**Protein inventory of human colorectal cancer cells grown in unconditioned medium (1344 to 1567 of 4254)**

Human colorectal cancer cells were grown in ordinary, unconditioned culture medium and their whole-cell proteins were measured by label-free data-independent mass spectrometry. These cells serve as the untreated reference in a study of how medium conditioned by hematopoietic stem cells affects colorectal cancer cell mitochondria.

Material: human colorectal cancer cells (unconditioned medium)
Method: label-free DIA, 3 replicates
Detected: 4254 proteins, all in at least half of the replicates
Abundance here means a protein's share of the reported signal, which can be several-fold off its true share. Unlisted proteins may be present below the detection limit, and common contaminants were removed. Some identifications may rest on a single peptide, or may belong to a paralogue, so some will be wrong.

Rank,Gene,Protein id,Share (ppm),Found in
1344,DDX47,Q9H0S4,86,3/3
1345,EIF4EBP1,Q13541,86,3/3
1346,HSBP1,O75506,86,3/3
1347,SUCLA2,Q9P2R7,86,3/3
1348,PLPBP,O94903,86,3/3
1349,SERPINB5,P36952,86,3/3
1350,ZRANB2,O95218,86,3/3
1351,SAE1,Q9UBE0,86,3/3
1352,LGALS3,P17931,86,3/3
1353,POLR1D,P0DPB6,86,3/3
1354,BAG3,O95817,86,3/3
1355,CAPZA2,P47755,86,3/3
1356,DSP,P15924,85,3/3
1357,XRN2,Q9H0D6,85,3/3
1358,SGPL1,O95470,85,3/3
1359,VPS4B,O75351,85,3/3
1360,GNL3,Q9BVP2,85,3/3
1361,ATXN2L,Q8WWM7,85,3/3
1362,NOC3L,Q8WTT2,85,3/3
1363,PITPNB,P48739,85,3/3
1364,NCBP1,Q09161,85,3/3
1365,RBM4,Q9BWF3,85,3/3
1366,NLN,Q9BYT8,85,3/3
1367,MBNL1,Q9NR56,85,3/3
1368,RRP1B,Q14684,85,3/3
1369,TIMM13,Q9Y5L4,84,3/3
1370,SLTM,Q9NWH9,84,3/3
1371,RAVER1,A0A087WZ13,84,3/3
1372,HADH,Q16836,84,3/3
1373,HMBS,P08397,84,3/3
1374,CPT1A,P50416,84,3/3
1375,PPME1,Q9Y570,84,3/3
1376,SPCS2,Q15005,84,3/3
1377,CSNK2A1,P68400,84,3/3
1378,BCCIP,Q9P287,84,3/3
1379,STRN,O43815,84,3/3
1380,MRPS18B,Q9Y676,84,3/3
1381,TOMM34,Q15785,84,3/3
1382,PEPD,P12955,83,3/3
1383,GSK3B,P49841,83,3/3
1384,CYFIP1,Q7L576,83,3/3
1385,DHX30,Q7L2E3,83,3/3
1386,SLC67A1,Q96BI1,83,3/3
1387,ENSA,O43768,83,3/3
1388,SUPT4H1,P63272,83,3/3
1389,HEATR1,Q9H583,83,3/3
1390,ZMPSTE24,O75844,83,3/3
1391,VAMP3,Q15836,83,3/3
1392,EIF1AX,P47813,83,3/3
1393,ALDH3A2,P51648,83,3/3
1394,UQCRQ,O14949,82,3/3
1395,UPF1,Q92900,82,3/3
1396,ZNF512,Q96ME7,82,3/3
1397,TIGAR,Q9NQ88,82,3/3
1398,VTA1,Q9NP79,82,3/3
1399,FAM162A,Q96A26,82,3/3
1400,STT3B,Q8TCJ2,82,3/3
1401,EPHX1,P07099,82,3/3
1402,NLRP2,Q9NX02,82,3/3
1403,FKBP5,Q13451,82,3/3
1404,PDCL3,Q9H2J4,82,3/3
1405,NAPRT,Q6XQN6,82,3/3
1406,GTF2I,P78347,82,3/3
1407,CCDC124,Q96CT7,81,3/3
1408,TOR1AIP1,Q5JTV8,81,3/3
1409,SIN3B,O75182,81,3/3
1410,PPP1CC,P36873,81,3/3
1411,MRPL43,Q8N983,81,3/3
1412,OXCT1,P55809,81,3/3
1413,ACO1,P21399,81,3/3
1414,NMT,Q9Y465,81,3/3
1415,CHTOP,Q9Y3Y2,81,3/3
1416,NOP10,Q9NPE3,81,3/3
1417,ANXA4,P09525,81,3/3
1418,DNMT1,P26358,81,3/3
1419,SERF2,P84101,80,3/3
1420,CIC,Q96RK0,80,2/3
1421,UQCRH,P07919,80,3/3
1422,ARHGAP1,Q07960,80,3/3
1423,TNPO3,Q9Y5L0,80,3/3
1424,RPS27A,P62979,80,3/3
1425,OGA,O60502,80,3/3
1426,STK24,Q9Y6E0,80,3/3
1427,MGST2,Q99735,80,3/3
1428,SRRM1,Q8IYB3,80,3/3
1429,ERP44,Q9BS26,80,3/3
1430,NME3,Q13232,80,3/3
1431,MAGED2,Q9UNF1,80,3/3
1432,DYNC1I2,Q13409,80,3/3
1433,B3KY63,B3KY63,79,3/3
1434,CYRIB,Q9NUQ9,79,3/3
1435,GPS1,Q13098,79,3/3
1436,OGDH,Q02218,79,3/3
1437,GMFB,P60983,79,3/3
1438,RAB14,P61106,79,3/3
1439,NDUFB10,O96000,79,3/3
1440,TMEM245,Q9H330,79,3/3
1441,LAD1,Q6IPJ9,78,3/3
1442,RAB21,Q9UL25,78,3/3
1443,RRP12,Q5JTH9,78,3/3
1444,DPY19L1,A0A1B0GW05,78,3/3
1445,U2SURP,O15042,78,3/3
1446,TM9SF4,Q92544,78,3/3
1447,FLNC,Q14315,78,3/3
1448,ARHGEF10,O15013,78,3/3
1449,COPZ1,P61923,78,3/3
1450,MICOS10,Q5TGZ0,77,3/3
1451,NDUFV1,P49821,77,3/3
1452,NDUFA8,P51970,77,3/3
1453,PBK,Q96KB5,77,3/3
1454,ZC3H15,Q8WU90,77,3/3
1455,COPS4,Q9BT78,77,3/3
1456,SYPL1,Q16563,77,3/3
1457,DNAJC7,Q99615,77,3/3
1458,NDUFA5,Q16718,77,3/3
1459,PTPA,A0A804CD06,77,3/3
1460,ACADM,P11310,77,3/3
1461,GALE,Q14376,77,3/3
1462,LRRC47,Q8N1G4,76,3/3
1463,NSUN4,Q96CB9,76,3/3
1464,NAE1,Q13564,76,3/3
1465,MAOB,P27338,76,3/3
1466,USP39,Q53GS9,76,3/3
1467,ATP6V1E1,P36543,76,3/3
1468,RABGGTB,P53611,76,3/3
1469,POLDIP3,Q9BY77,75,3/3
1470,LIMA1,Q9UHB6,75,3/3
1471,PWP2,Q15269,75,3/3
1472,B3KUE6,B3KUE6,75,3/3
1473,DBNL,Q9UJU6,75,3/3
1474,CHCHD2,Q9Y6H1,75,3/3
1475,MRPL37,Q9BZE1,75,3/3
1476,Q99855,Q99855,75,3/3
1477,CUL2,Q13617,74,3/3
1478,BROX,Q5VW32,74,3/3
1479,PAIP1,Q9H074,74,3/3
1480,LSM7,Q9UK45,74,3/3
1481,CTBP1,Q13363,74,3/3
1482,KYAT3,Q6YP21,74,3/3
1483,LRRFIP1,Q32MZ4,74,3/3
1484,QDPR,P09417,74,3/3
1485,HK1,P19367,74,3/3
1486,S100A14,Q9HCY8,74,3/3
1487,EXOSC4,Q9NPD3,74,3/3
1488,PPP2R2A,P63151,73,3/3
1489,USP10,Q14694,73,3/3
1490,SART1,O43290,73,3/3
1491,MRPS6,P82932,73,3/3
1492,ACTL6A,O96019,73,3/3
1493,HTATSF1,O43719,73,3/3
1494,MIX23,Q4VC31,73,3/3
1495,TSFM,P43897,73,3/3
1496,TWF2,Q6IBS0,73,3/3
1497,SDF2L1,Q9HCN8,73,3/3
1498,EML2,O95834,72,3/3
1499,PRPF6,O94906,72,3/3
1500,MRPL1,Q9BYD6,72,3/3
1501,TXNRD1,Q16881,72,3/3
1502,RBM17,Q96I25,72,3/3
1503,TMED4,Q7Z7H5,72,3/3
1504,CDCP1,Q9H5V8,72,3/3
1505,SH3BP1,Q9Y3L3,72,3/3
1506,WDR12,Q9GZL7,72,3/3
1507,SEC24C,P53992,72,3/3
1508,CD2BP2,O95400,72,3/3
1509,PKP3,Q9Y446,72,3/3
1510,POLR2L,P62875,72,3/3
1511,BRI3BP,Q8WY22,72,3/3
1512,PPP1R2,P41236,72,3/3
1513,RBM8A,Q9Y5S9,72,3/3
1514,EXOSC9,Q06265,71,3/3
1515,TECR,Q9NZ01,71,3/3
1516,XRCC4,Q13426,71,3/3
1517,PGM3,O95394,71,3/3
1518,TCERG1,O14776,71,3/3
1519,RPL39/RPL39P5,P62891,71,3/3
1520,VAPB,O95292,71,3/3
1521,GNA14,O95837,71,3/3
1522,PQBP1,O60828,71,3/3
1523,FAF2,Q96CS3,71,3/3
1524,GCLC,P48506,71,3/3
1525,RANBP2,P49792,71,3/3
1526,ATXN10,Q9UBB4,71,3/3
1527,AGFG1,P52594,71,3/3
1528,SRPK1,Q96SB4,71,3/3
1529,UGGT1,Q9NYU2,71,3/3
1530,SDHB,P21912,70,3/3
1531,OXA1L,Q15070,70,3/3
1532,ACYP1,P07311,70,3/3
1533,HDHD3,Q9BSH5,70,3/3
1534,NUCB1,Q02818,70,3/3
1535,ERLIN1,O75477,70,3/3
1536,TIMM44,O43615,70,3/3
1537,BAX,Q07812,70,3/3
1538,RDH11,Q8TC12,70,3/3
1539,CDC5L,Q99459,70,3/3
1540,UQCR10,Q9UDW1,70,3/3
1541,SF3B5,Q9BWJ5,70,3/3
1542,PTGES2,Q9H7Z7,70,3/3
1543,PHPT1,Q9NRX4,70,3/3
1544,CLPTM1,O96005,70,3/3
1545,CTNND1,O60716,69,3/3
1546,PSMF1,Q92530,69,3/3
1547,GORASP2,Q9H8Y8,69,3/3
1548,SNX5,Q9Y5X3,69,3/3
1549,PACSIN2,Q9UNF0,69,3/3
1550,TRIM72,Q6ZMU5,69,3/3
1551,CAMK2D,Q13557,69,3/3
1552,MRPL53,Q96EL3,69,3/3
1553,DNPEP,Q9ULA0,69,3/3
1554,PRPSAP2,O60256,69,3/3
1555,B4DU96,B4DU96,69,3/3
1556,ROMO1,P60602,69,3/3
1557,SNRPC,P09234,69,3/3
1558,GTSF1,Q8WW33,69,3/3
1559,SMNDC1,O75940,69,3/3
1560,NIPSNAP2,O75323,69,3/3
1561,SEPTIN10,Q9P0V9,69,3/3
1562,ARFIP1,P53367,69,3/3
1563,NDUFS8,O00217,68,3/3
1564,PPCS,Q9HAB8,68,3/3
1565,PHF6,Q8IWS0,68,3/3
1566,SPINT1,O43278,68,3/3
1567,FTO,Q9C0B1,68,3/3